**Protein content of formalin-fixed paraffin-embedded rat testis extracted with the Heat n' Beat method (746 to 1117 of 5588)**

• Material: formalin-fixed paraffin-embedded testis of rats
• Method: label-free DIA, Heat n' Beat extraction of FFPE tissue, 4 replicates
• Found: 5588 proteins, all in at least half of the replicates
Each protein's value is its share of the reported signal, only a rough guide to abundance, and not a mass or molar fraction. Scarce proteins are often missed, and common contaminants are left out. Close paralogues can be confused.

gene name,accession,name,abundance (ppm),detected in
Snrpg,B5DEP7,Small nuclear ribonucleoprotein G,190,4/4
Decr1,Q64591,"2,4-dienoyl-CoA reductase [(3E)-enoyl-CoA-producing], mitochondrial",190,4/4
Ppt1,P45479,Palmitoyl-protein thioesterase 1,190,4/4
Psmd12,Q5XIC6,26S proteasome non-ATPase regulatory subunit 12,190,4/4
Uchl5,A0A8I6GL10,Ubiquitin carboxyl-terminal hydrolase,190,4/4
Acat1,P17764,"Acetyl-CoA acetyltransferase, mitochondrial",190,4/4
Ogn,A0A1W2Q6Q0,Mimecan,190,4/4
Ndufv1,Q5XIH3,"NADH dehydrogenase [ubiquinone] flavoprotein 1, mitochondrial",190,4/4
Acrbp,Q6AY33,Acrosin-binding protein,190,4/4
Eif2s3,P81795,"Eukaryotic translation initiation factor 2 subunit 3, X-linked",190,4/4
Etfa,P13803,"Electron transfer flavoprotein subunit alpha, mitochondrial",180,4/4
Vps26a,A0A8L2QWS2,VPS26 retromer complex component A,180,4/4
Lta4h,P30349,Leukotriene A-4 hydrolase,180,4/4
Hmgn5,B4F777,High mobility group nucleosome-binding domain-containing protein 5,180,4/4
Pbp2,M0RB80,Phosphatidylethanolamine binding protein 2,180,4/4
Cse1l,D3ZPR0,Exportin-2,180,4/4
Qdpr,P11348,Dihydropteridine reductase,180,4/4
Aimp1,A0A8I6A263,,180,4/4
Rab5c,B0BNK1,small monomeric GTPase,180,4/4
Rars1,P40329,"Arginine--tRNA ligase, cytoplasmic",180,4/4
Rcc2,F1LVV4,Protein RCC2,180,4/4
Cabyr,M0R8P3,Calcium-binding tyrosine phosphorylation-regulated protein,180,4/4
Dnph1,O35820,5-hydroxymethyl-dUMP N-hydrolase,180,4/4
Gda,Q9WTT6,Guanine deaminase,180,4/4
Man2b2,Q7TP34,Ab2-450,180,4/4
Cep72,D3ZVQ1,Centrosomal protein of 72 kDa,180,4/4
G3bp1,D3ZYS7,Ras GTPase-activating protein-binding protein 1,180,4/4
Prxl2a,Q6AXX6,Peroxiredoxin-like 2A,180,4/4
Gapdh,P04797,Glyceraldehyde-3-phosphate dehydrogenase,180,4/4
Fkbp6,A0A8I5ZW77,peptidylprolyl isomerase,180,4/4
Pdcd4,Q9JID1,Programmed cell death protein 4,180,4/4
Hk2,P27881,Hexokinase-2,180,4/4
Rtn4,Q9JK11,Reticulon-4,180,4/4
Btf3l4,D4A3I4,Transcription factor BTF3,180,4/4
Lztfl1,Q562C6,Leucine zipper transcription factor-like protein 1,180,4/4
Sh3glb1,Q6AYE2,Endophilin-B1,180,4/4
Csnk2b,P67874,Casein kinase II subunit beta,180,4/4
Aldoc,P09117,Fructose-bisphosphate aldolase C,180,4/4
Tbcel,A0A8L2QRT5,Tubulin-specific chaperone cofactor E-like protein,180,4/4
Prkaca,A0A8I6AD31,cAMP-dependent protein kinase catalytic subunit alpha,180,4/4
Ssr1,A0A8I5ZVE2,Translocon-associated protein subunit alpha,180,4/4
Eif4g3,A0A8I6APR0,"Eukaryotic translation initiation factor 4 gamma, 3",180,4/4
Dnm3,Q08877,Dynamin-3,180,4/4
Got1,P13221,"Aspartate aminotransferase, cytoplasmic",170,4/4
Galk1,A0A8I6ARU6,Galactokinase,170,4/4
Tra2b,P62997,Transformer-2 protein homolog beta,170,4/4
Eif3i,B0BNA7,Eukaryotic translation initiation factor 3 subunit I,170,4/4
Kxd1,A0A8I6G5G7,KxDL motif-containing protein 1,170,4/4
Hmgb1,P63159,High mobility group protein B1,170,4/4
Snrpe,D3ZSP1,Small nuclear ribonucleoprotein E,170,4/4
Copa,A0A8I5ZNF1,Coatomer subunit alpha,170,4/4
Ppp5c,P53042,Serine/threonine-protein phosphatase 5,170,4/4
Hdac1,Q4QQW4,Histone deacetylase 1,170,4/4
Ddx17,A0A096MIX2,,170,4/4
Hsp90aa1-ps16,A0A8I5ZQP6,"Heat shock protein 90 alpha family class A member 1, pseudogene 16",170,4/4
Glod4,Q5I0D1,Glyoxalase domain-containing protein 4,170,4/4
Pgrmc1,P70580,Membrane-associated progesterone receptor component 1,170,4/4
Bub3,A0A8I5ZYB5,BUB3 mitotic checkpoint protein,170,4/4
Lypla1,P70470,Acyl-protein thioesterase 1,170,4/4
Cops4,Q68FS2,COP9 signalosome complex subunit 4,170,4/4
Adh5,P12711,Alcohol dehydrogenase class-3,170,4/4
Ppp4r1,Q8VI02,Serine/threonine-protein phosphatase 4 regulatory subunit 1,170,4/4
Mars1,A0A8I5ZKR4,"Methionine--tRNA ligase, cytoplasmic",170,4/4
Cat,P04762,Catalase,170,4/4
Rdh11,A0A8I6G5Z7,NADP-retinol dehydrogenase,170,4/4
Ccar2,F1LM55,Cell cycle and apoptosis regulator 2,170,4/4
Rbm8a,Q27W01,RNA-binding protein 8A,170,4/4
Erp44,Q5VLR5,,170,4/4
Pgk2,Q5XIV1,Phosphoglycerate kinase,170,4/4
Eif3d,Q6AYK8,Eukaryotic translation initiation factor 3 subunit D,170,4/4
Pfas,D4AB17,Phosphoribosylformylglycinamidine synthase,170,4/4
Arpc4,A0A8I6ALX8,Actin-related protein 2/3 complex subunit 4,170,4/4
Chchd6,D4A7N1,MICOS complex subunit Mic25,160,4/4
Pafah1b3,O35263,Platelet-activating factor acetylhydrolase IB subunit alpha1,160,4/4
Rps29,P62275,Small ribosomal subunit protein uS14,160,4/4
Sptan1,P16086,"Spectrin alpha chain, non-erythrocytic 1",160,4/4
Uqcrh,Q5M9I5,"Cytochrome b-c1 complex subunit 6, mitochondrial",160,4/4
Eif3b,Q4G061,Eukaryotic translation initiation factor 3 subunit B,160,4/4
Iah1,Q711G3,Isoamyl acetate-hydrolyzing esterase 1 homolog,160,4/4
Psmc4,Q63570,26S proteasome regulatory subunit 6B,160,4/4
Mydgf,A0A8I5ZTQ0,Myeloid-derived growth factor,160,4/4
Nit1,Q7TQ94,Deaminated glutathione amidase,160,4/4
Snrnp200,F1LNJ2,U5 small nuclear ribonucleoprotein 200 kDa helicase,160,4/4
Hspg2,A0A8I6ASH2,Basement membrane-specific heparan sulfate proteoglycan core protein,160,4/4
Dpep1,P31430,Dipeptidase 1,160,4/4
Prkra,G3V7J2,Interferon-inducible double-stranded RNA-dependent protein kinase activator A,160,4/4
Ugp2,Q4V8I9,UTP--glucose-1-phosphate uridylyltransferase,160,4/4
Apoe,P02650,Apolipoprotein E,160,4/4
Rbm39,A0A8J8XIU8,RNA binding motif protein 39,160,4/4
Armt1,Q6AYT5,Damage-control phosphatase ARMT1,160,4/4
Uso1,P41542,General vesicular transport factor p115,160,4/4
Slc7a5,Q63016,Large neutral amino acids transporter small subunit 1,160,4/4
Ca2,P27139,Carbonic anhydrase 2,160,4/4
Qki,Q91XU1,KH domain-containing RNA-binding protein QKI,160,4/4
Mapk1,P63086,Mitogen-activated protein kinase 1,160,4/4
Akap3,Q66HC6,A-kinase anchoring protein 3,160,4/4
Hoga1,D4A2K1,"4-hydroxy-2-oxoglutarate aldolase, mitochondrial",160,4/4
Gdi1,P50398,Rab GDP dissociation inhibitor alpha,160,4/4
Nae1,A0A8I6A0P5,NEDD8-activating enzyme E1 regulatory subunit,160,4/4
Rcn2,A0A8L2QBI0,Reticulocalbin 2,160,4/4
Lman1,A0A0G2JXC1,"Lectin, mannose-binding, 1",160,4/4
Rpl21l1,A0A8I6A5T5,Large ribosomal subunit protein eL21,160,3/4
Cenpv,D4A9A3,Centromere protein V,160,4/4
Qars1,Q66H61,Glutamine--tRNA ligase,160,4/4
Ptgr2,Q5BK81,Prostaglandin reductase 2,160,4/4
Trap1,Q5XHZ0,"Heat shock protein 75 kDa, mitochondrial",160,4/4
Tollip,A2RUW1,Toll-interacting protein,160,4/4
Shmt1,Q6TXG7,Serine hydroxymethyltransferase,160,4/4
Ppid,Q6DGG0,Peptidyl-prolyl cis-trans isomerase D,160,4/4
S100a6,P05964,Protein S100-A6,150,4/4
Tpm2,A0A8I5ZZ90,,150,4/4
Allc,Q6AYP0,Probable inactive allantoicase,150,4/4
Msn,A0A8I5ZUJ9,,150,4/4
Gspt1,Q6AYD5,G1 to S phase transition 1,150,4/4
Fdx1,P24483,"Adrenodoxin, mitochondrial",150,4/4
Gykl1,D3Z8F7,glycerol kinase,150,4/4
Adrm1,Q9JMB5,Proteasomal ubiquitin receptor ADRM1,150,4/4
Mtrex,A0A8I5ZN47,,150,4/4
Gk2,A0A8I6AQ25,,150,4/4
Ivd,P12007,"Isovaleryl-CoA dehydrogenase, mitochondrial",150,4/4
Ppp4c,G3V8M5,Serine/threonine-protein phosphatase,150,4/4
Hsd3b1,P22071,3 beta-hydroxysteroid dehydrogenase/Delta 5-->4-isomerase type 1,150,4/4
Macroh2a1,Q02874,Core histone macro-H2A.1,150,4/4
Hnrnpll,D4A3E1,Heterogeneous nuclear ribonucleoprotein L-like,150,4/4
Glb1l3,Q5XIL5,Beta-galactosidase-1-like protein 3,150,4/4
Rhoa,P61589,Transforming protein RhoA,150,4/4
Taldo1,Q9EQS0,Transaldolase,150,4/4
Copb1,P23514,Coatomer subunit beta,150,4/4
Btf3,F7EZE5,Transcription factor BTF3,150,4/4
Dhx15,D3ZD97,RNA helicase,150,4/4
Dynlrb1,P62628,Dynein light chain roadblock-type 1,150,4/4
Sephs2,A1A5S4,,150,4/4
Dnm2,P39052,Dynamin-2,150,4/4
Me2,A0A0G2K502,Malic enzyme,150,4/4
Nt5c1b,Q6AXN7,"5'-nucleotidase, cytosolic IB",150,4/4
Crybg3,M0RDY6,Crystallin beta-gamma domain containing 3,150,4/4
AABR07021573.2,A0A8I5Y704,Uncharacterized protein,150,4/4
Gpi,Q6P6V0,Glucose-6-phosphate isomerase,150,4/4
Nono,Q5FVM4,Non-POU domain-containing octamer-binding protein,150,4/4
Abat,P50554,"4-aminobutyrate aminotransferase, mitochondrial",150,4/4
Hnrnpdl,A0A0G2KAZ7,Heterogeneous nuclear ribonucleoprotein D-like,150,4/4
Psmd4,O88321,,150,4/4
Acin1,A0A8I6AU50,Apoptotic chromatin condensation inducer 1,150,4/4
Hspb9,D4ACX7,Heat shock protein family B (small) member 9,150,4/4
Cavin1,P85125,Caveolae-associated protein 1,150,4/4
Trappc3,Q5U1Z2,Trafficking protein particle complex subunit 3,150,4/4
Gamt,P10868,Guanidinoacetate N-methyltransferase,150,4/4
Reep6,Q5XI60,Receptor expression-enhancing protein 6,140,4/4
Sars1,Q6P799,"Serine--tRNA ligase, cytoplasmic",140,4/4
Gps1,A0A0G2JT06,G protein pathway suppressor 1,140,4/4
Gsta6,Q6AXY0,Glutathione S-transferase A6,140,4/4
Arpc3,B2GV73,Actin-related protein 2/3 complex subunit 3,140,4/4
Dnajc3,Q9R0T3,DnaJ homolog subfamily C member 3,140,4/4
Pura,A0A8I5YBE8,Purine rich element binding protein A,140,4/4
Ufd1,Q9ES53,Ubiquitin recognition factor in ER-associated degradation protein 1,140,4/4
Myg1,Q641W2,MYG1 exonuclease,140,4/4
Septin2,Q91Y81,Septin-2,140,4/4
Mat2a,A0A8I6ALA1,S-adenosylmethionine synthase,140,4/4
Tdrkh,G3V8T7,Tudor and KH domain containing,140,4/4
Rab7a,P09527,Ras-related protein Rab-7a,140,4/4
Kpna4,F7FQB8,Karyopherin subunit alpha 4,140,4/4
Sdhb,P21913,"Succinate dehydrogenase [ubiquinone] iron-sulfur subunit, mitochondrial",140,4/4
Rala,P63322,Ras-related protein Ral-A,140,4/4
Mex3d,A0A8I5ZUR2,Mex-3 RNA binding family member D,140,4/4
Dynlrb2,D4A0A0,Dynein light chain roadblock,140,4/4
Mtarc2,O88994,Mitochondrial amidoxime reducing component 2,140,4/4
Rab18,Q5EB77,Ras-related protein Rab-18,140,4/4
Prkar2a,P12368,cAMP-dependent protein kinase type II-alpha regulatory subunit,140,4/4
Pnma6e,A0A8I6A1J5,PNMA family member 6E,140,4/4
Erhl1,D4A5C2,Enhancer of rudimentary homolog,140,4/4
Stk39,O88506,STE20/SPS1-related proline-alanine-rich protein kinase,140,4/4
Ssb,A0A8I6ACS2,,140,4/4
Atxn10,Q9ER24,Ataxin-10,140,4/4
Prpsap2,O08618,Phosphoribosyl pyrophosphate synthase-associated protein 2,140,4/4
RT1-A2,A0A8J8XB15,,140,4/4
Xpo1,A0A8I6AT26,Exportin-1,140,4/4
Psmb3,P40112,Proteasome subunit beta type-3,140,4/4
Iars1,F1LS86,"Isoleucine--tRNA ligase, cytoplasmic",140,4/4
Lancl2,Q68FQ9,LanC-like protein 2,140,4/4
Ndufab1,D3ZF13,Acyl carrier protein,140,4/4
Septin7,A2VCW8,Septin,140,4/4
Ttll12,D4A1Q9,Tubulin tyrosine ligase like 12,140,4/4
Ahcyl1,A0A8L2UQN5,Adenosylhomocysteinase-like 1,140,4/4
Cttn,D3ZGE6,Src substrate cortactin,140,4/4
Cstb,P01041,Cystatin-B,140,4/4
Ctps1,F7F0L0,CTP synthase,140,4/4
Vdac1,Q9Z2L0,Non-selective voltage-gated ion channel VDAC1,140,4/4
Tcea1,Q4KLL0,Transcription elongation factor A protein 1,140,4/4
Hibadh,P29266,"3-hydroxyisobutyrate dehydrogenase, mitochondrial",140,4/4
P56571,P56571,"ES1 protein homolog, mitochondrial",140,4/4
Pepd,Q5I0D7,Xaa-Pro dipeptidase,140,4/4
Mycbp,A0A8I5ZT87,Myc binding protein,140,4/4
Cfl2,M0RC65,Cofilin 2,140,4/4
Q6LED0,Q6LED0,Histone H3.1,140,4/4
Rpl37a,P61515,Large ribosomal subunit protein eL43,140,4/4
Sirt2,A0A8L2UN46,NAD-dependent protein deacetylase sirtuin-2,140,4/4
Eif3f,D4AC36,Eukaryotic translation initiation factor 3 subunit F,140,4/4
Stk31,A0A8I6AF45,Serine threonine kinase 31,140,4/4
Ola1,A0JPJ7,Obg-like ATPase 1,140,4/4
H1-0,P43278,Histone H1.0,140,4/4
Ttn,A0A8I5ZUN3,Titin,140,4/4
Ufl1,B2GV24,E3 UFM1-protein ligase 1,140,4/4
Sil1,Q6P6S4,Nucleotide exchange factor SIL1,140,4/4
Ilf2,B2RZC6,Interleukin enhancer-binding factor 2,130,4/4
Cyb5b,P04166,Cytochrome b5 type B,130,4/4
Tppp2,D3ZCE7,Tubulin polymerization-promoting protein family member 2,130,4/4
Col12a1,A0A8I6B493,,130,4/4
Ccs,A0A0G2JSZ9,Superoxide dismutase copper chaperone,130,4/4
Coro1b,A0A8I5ZSU6,Coronin,130,4/4
Prmt5,D4A0E8,Protein arginine N-methyltransferase 5,130,4/4
Fbl,P22509,rRNA 2'-O-methyltransferase fibrillarin,130,4/4
Puf60,A0A8I5ZME8,Poly(U)-binding-splicing factor PUF60,130,4/4
LOC100363535,A0A8I6AS65,,130,4/4
Aars1,P50475,"Alanine--tRNA ligase, cytoplasmic",130,4/4
Pfdn2,B0BN18,Prefoldin subunit 2,130,4/4
Eif3k,A0A8I5ZX76,Eukaryotic translation initiation factor 3 subunit K,130,4/4
Ctsd,F7F3R8,Cathepsin D,130,4/4
Gcn1,F1LRI5,Stalled ribosome sensor GCN1,130,4/4
Magoh,Q27W02,Protein mago nashi homolog,130,4/4
Farsb,Q68FT7,Phenylalanine--tRNA ligase beta subunit,130,4/4
Fam136a,B0BN94,Protein FAM136A,130,4/4
Pmpcb,Q03346,Mitochondrial-processing peptidase subunit beta,130,4/4
Capza1,B2GUZ5,F-actin-capping protein subunit alpha-1,130,4/4
Cbx5,B2RYU7,Cbx5 protein,130,4/4
Serpina3l,P05544,Serine protease inhibitor A3L,130,4/4
Pacc1,Q66H28,Proton-activated chloride channel,130,4/4
Hsd17b10,O70351,3-hydroxyacyl-CoA dehydrogenase type-2,130,4/4
Aldh7a1,Q64057,Alpha-aminoadipic semialdehyde dehydrogenase,130,4/4
Acot1,O88267,Acyl-coenzyme A thioesterase 1,130,4/4
Grhpr,A0A8J8XIM5,Glyoxylate reductase/hydroxypyruvate reductase,130,4/4
Arhgef6,Q5XXR3,Rho guanine nucleotide exchange factor 6,130,4/4
Dcn,Q01129,Decorin,130,4/4
Abracl,A0A8I6G8K6,,130,4/4
Acaa1a,P21775,"3-ketoacyl-CoA thiolase A, peroxisomal",130,4/4
Cdc42,Q8CFN2,Cell division control protein 42 homolog,130,4/4
Mpi,Q68FX1,Mannose-6-phosphate isomerase,130,4/4
Npepps,F1M9V7,Aminopeptidase,130,4/4
Oscp1,Q4QQS3,Protein OSCP1,130,4/4
Lgals3,P08699,Galectin-3,130,4/4
Cad,D4A8A0,Multifunctional protein CAD,130,4/4
Lsm3,D4A7U6,U6 snRNA-associated Sm-like protein LSm3,130,4/4
Mea1,Q5FVH7,Male-enhanced antigen 1,130,4/4
Cul3,B5DF89,Cullin-3,130,4/4
Eftud2,A0A8I6AI35,,130,4/4
Cops6,D3ZI16,COP9 signalosome complex subunit 6,130,4/4
Lrrc59,Q5RJR8,Leucine-rich repeat-containing protein 59,130,4/4
Tomm22,Q75Q41,Mitochondrial import receptor subunit TOM22 homolog,130,4/4
Api5,B1WC49,Apoptosis inhibitor 5,130,4/4
Eif3g,A0A8I6A906,Eukaryotic translation initiation factor 3 subunit G,130,4/4
Fam221a,Q4V8D7,Protein FAM221A,130,4/4
Ddx46,A0A8I6A8E8,Probable ATP-dependent RNA helicase DDX46,130,4/4
Plec,A0A0G2JY63,Plectin,130,4/4
Sdf2l1,D4A9Y0,Stromal cell-derived factor 2-like 1,130,4/4
Pafah1b2,O35264,Platelet-activating factor acetylhydrolase IB subunit alpha2,130,4/4
Ssr4,Q07984,Translocon-associated protein subunit delta,130,4/4
Col4a4,A0A0G2K742,Collagen type IV alpha 4 chain,130,4/4
Snrpa1,D3ZZR5,Small nuclear ribonucleoprotein polypeptide A',130,4/4
Usp14,A0A0G2JVV5,Ubiquitin carboxyl-terminal hydrolase,130,4/4
Psap,P10960,Prosaposin,130,4/4
Aifm1,Q9JM53,"Apoptosis-inducing factor 1, mitochondrial",130,4/4
Sf3b1,G3V7T6,Splicing factor 3B subunit 1,130,4/4
Fkbp3,G3V6L9,peptidylprolyl isomerase,130,4/4
Zyx,A0A8I6GKY5,Zyxin,130,4/4
Nudt21,A0A8I5ZX95,,130,4/4
Strap,Q5XIG8,Serine-threonine kinase receptor-associated protein,130,4/4
Wars1,F8WFH8,"Tryptophan--tRNA ligase, cytoplasmic",120,4/4
Lamb2,P15800,Laminin subunit beta-2,120,4/4
Rac1,Q6RUV5,Ras-related C3 botulinum toxin substrate 1,120,4/4
LOC102548506,A0A8I6A5Y8,,120,4/4
Tpt1,P63029,Translationally-controlled tumor protein,120,4/4
Tubb1,M0R8B6,Tubulin beta chain,120,4/4
Srrt,A0A8I6AM26,Arsenite-resistance protein 2,120,4/4
Znrd2,D3ZG88,Zinc ribbon domain containing 2,120,4/4
Fdps,P05369,Farnesyl pyrophosphate synthase,120,4/4
Sgta,O70593,Small glutamine-rich tetratricopeptide repeat-containing protein alpha,120,4/4
Cpsf6,A0A8I6AMJ9,Cleavage and polyadenylation specificity factor subunit 6,120,4/4
Nid1,F1LM84,Nidogen 1,120,4/4
Srsf9,Q5PPI1,Serine/arginine-rich splicing factor 9,120,4/4
St6galnac2,A0A8I6GLV1,,120,4/4
Tra2a,A0A8I5ZXL0,Transformer 2 alpha,120,4/4
Metap2,A0A8I6A902,Methionine aminopeptidase 2,120,4/4
Calu,G3V6S3,Calumenin,120,4/4
Uba2,A0A8I6A3Z5,SUMO-activating enzyme subunit 2,120,4/4
Hp1bp3,Q6P747,Heterochromatin protein 1-binding protein 3,120,4/4
Dpysl5,Q9JHU0,Dihydropyrimidinase-related protein 5,120,4/4
Cops5,F7EUU4,COP9 signalosome complex subunit 5,120,4/4
Fdxr,P56522,"NADPH:adrenodoxin oxidoreductase, mitochondrial",120,4/4
Bola2l2,A0A8I6AEV8,BolA-like protein 2,120,4/4
Cndp2,Q6Q0N1,Cytosolic non-specific dipeptidase,120,4/4
Eif5,Q07205,Eukaryotic translation initiation factor 5,120,4/4
Paip1,A0A0G2JVP5,Polyadenylate-binding protein-interacting protein 1,120,4/4
Nploc4,Q9ES54,Nuclear protein localization protein 4 homolog,120,4/4
Dnajc7,A0A0G2K435,DnaJ homolog subfamily C member 7,120,4/4
Tln1,A0A8I6ABG6,Talin 1,120,4/4
Larp1,A0A8I6GJC3,"La ribonucleoprotein 1, translational regulator",120,4/4
Nipsnap2,Q5RK08,Glioblastoma amplified sequence,120,4/4
Eif4e,P63074,Eukaryotic translation initiation factor 4E,120,4/4
Kctd12,A0A8I5Y7I2,Potassium channel tetramerization domain containing 12,120,4/4
Rab6a,A0A8I5ZJD7,,120,4/4
Dpp4,A0A0G2JTX5,Dipeptidyl peptidase 4,120,4/4
Rab10,Q5RKJ9,small monomeric GTPase,120,4/4
Hmox2,P23711,Heme oxygenase 2,120,4/4
Dnaja1,P63036,DnaJ homolog subfamily A member 1,120,4/4
Khdrbs3,F1LMN8,"KH RNA binding domain containing, signal transduction associated 3",120,4/4
Gsto2,Q6AXV9,Glutathione S-transferase omega-2,120,4/4
Crabp1,P62966,Cellular retinoic acid-binding protein 1,120,4/4
Eloc,P83941,Elongin-C,120,4/4
Sncb,A0A8I6ATA5,Beta-synuclein,120,4/4
Lamp2,P17046,Lysosome-associated membrane glycoprotein 2,120,4/4
Anxa11,F7FLB7,Annexin,120,4/4
Nudt11,D3ZYH3,Diphosphoinositol polyphosphate phosphohydrolase 3-alpha,120,4/4
Lzic,Q5PQN7,Protein LZIC,120,4/4
Dpysl4,Q62951,Dihydropyrimidinase-related protein 4,120,4/4
Uba3,A0A8I5Y925,NEDD8-activating enzyme E1 catalytic subunit,120,4/4
Txndc12,Q498E0,Thioredoxin domain-containing protein 12,120,4/4
Atxn2l,A0A8J8XYP8,Ataxin 2-like,120,4/4
Recql,Q6AYJ1,ATP-dependent DNA helicase Q1,120,4/4
Ppp2r1b,Q4QQT4,Serine/threonine-protein phosphatase 2A 65 kDa regulatory subunit A beta isoform,120,4/4
Snx1,Q99N27,Sorting nexin-1,120,4/4
LOC134484068,M0R6R9,Testis-specific gene A8 protein-like,120,4/4
Ube2k,A0A8I6A2L8,,120,4/4
Pdap1,Q62785,28 kDa heat- and acid-stable phosphoprotein,120,4/4
Aqp8,A0A0H2UHM1,Aquaporin-8,120,4/4
Fam107b,Q5U4F3,Protein FAM107B,120,4/4
Serpina3k,P05545,Serine protease inhibitor A3K,120,4/4
Dnajb1,D3ZUU5,DnaJ heat shock protein family (Hsp40) member B1,120,4/4
Marcks,P30009,Myristoylated alanine-rich C-kinase substrate,120,4/4
Crym,Q9QYU4,Ketimine reductase mu-crystallin,120,4/4
Sf3a3,Q4KLI7,"Splicing factor 3a, subunit 3",120,4/4
Rbp1,P02696,Retinol-binding protein 1,120,4/4
Gnb2,P54313,Guanine nucleotide-binding protein G(I)/G(S)/G(T) subunit beta-2,120,4/4
Farsa,Q505J8,Phenylalanine--tRNA ligase alpha subunit,120,4/4
Prpf8,G3V6H2,Pre-mRNA-processing-splicing factor 8,120,4/4
Rangap1,A0A0G2K5R3,Ran GTPase-activating protein 1,120,4/4
Sftpb,Q6IN44,Pulmonary surfactant-associated protein B,120,3/4
Snx27,G3V8U4,Sorting nexin 27,120,4/4
Ufm1,Q5BJP3,Ubiquitin-fold modifier 1,120,4/4
Sap18,G3V7F6,Histone deacetylase complex subunit SAP18,120,4/4
Etfb,Q68FU3,Electron transfer flavoprotein subunit beta,120,4/4
Tagln,P31232,Transgelin,120,4/4
Faf2,Q5BK32,FAS-associated factor 2,120,4/4
Synj1,A0A8I6A4X9,phosphoinositide 5-phosphatase,120,4/4
B2m,P07151,Beta-2-microglobulin,120,4/4
Creld2,Q4G063,Protein disulfide isomerase Creld2,120,4/4
Prps1l1,M0RBK1,ribose-phosphate diphosphokinase,120,4/4
Eif3c,B5DFC8,Eukaryotic translation initiation factor 3 subunit C,120,4/4
Acat2,Q5XI22,"Acetyl-CoA acetyltransferase, cytosolic",120,4/4
Ezr,P31977,Ezrin,120,4/4
Gmfb,Q63228,Glia maturation factor beta,110,4/4
Parp1,P27008,Poly [ADP-ribose] polymerase 1,110,4/4
Rab6b,A0A0G2JT78,Ras-related protein Rab-6B,110,4/4
Actr3,Q4V7C7,Actin-related protein 3,110,4/4
Etf1,Q5U2Q7,Eukaryotic peptide chain release factor subunit 1,110,4/4
Ndufa13,F1LZC5,NADH dehydrogenase [ubiquinone] 1 alpha subcomplex subunit 13,110,4/4
Paics,P51583,Bifunctional phosphoribosylaminoimidazole carboxylase/phosphoribosylaminoimidazole succinocarboxamide synthetase,110,4/4
Alad,P06214,Delta-aminolevulinic acid dehydratase,110,4/4
Acadl,P15650,"Long-chain specific acyl-CoA dehydrogenase, mitochondrial",110,4/4
Chmp4b,A0A8I5ZP83,Charged multivesicular body protein 4B,110,4/4
Nars1,A0A0G2JUE7,,110,4/4
Ptms,P04550,Parathymosin,110,4/4
Shmt2,Q5U3Z7,Serine hydroxymethyltransferase,110,4/4
Prr27,A0A8I5ZR72,Proline rich 27,110,4/4
Ahsg,P24090,Alpha-2-HS-glycoprotein,110,4/4
Vta1,A0A8I6A5Y0,,110,4/4
Cp,A0A0G2K9I6,Ceruloplasmin,110,4/4
Cpq,Q6IRK9,Carboxypeptidase Q,110,4/4
Sar1b,Q5HZY2,Small COPII coat GTPase SAR1B,110,4/4
Fam98b-ps1,A0A8I5ZPB4,"Family with sequence similarity 98, member B, pseudogene 1",110,4/4
Cox7a2,P35171,"Cytochrome c oxidase subunit 7A2, mitochondrial",110,4/4
Bag2,B0BN74,BAG family molecular chaperone regulator 2,110,4/4
Pgd,P85968,"6-phosphogluconate dehydrogenase, decarboxylating",110,4/4
Lsm12,A0A8I6GM11,LSM12 homolog,110,4/4